== Felis catus Very long-chain specific acyl-CoA dehydrogenase, mitochondrial (ACADVL) ==

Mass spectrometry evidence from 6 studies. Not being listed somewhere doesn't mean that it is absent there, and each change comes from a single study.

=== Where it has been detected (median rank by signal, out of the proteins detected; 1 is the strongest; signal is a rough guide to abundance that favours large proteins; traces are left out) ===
• renal cortex — no. 48 of 2600 (1 study)
• renal medulla — no. 52 of 2400 (1 study)
• heart — no. 27 of 530 (1 study)
• skeletal muscle — no. 400 of 2100 (1 study)
• brain — no. 610 of 1300 (1 study)
• oocytes — no. 1100 of 3200 (1 study)
• connective tissue — no. 1200 of 1800 (1 study)

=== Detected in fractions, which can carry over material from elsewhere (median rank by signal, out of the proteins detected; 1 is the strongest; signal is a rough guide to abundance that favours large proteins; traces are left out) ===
• kidney, amyloid fibril extract — no. 95 of 390 (1 study)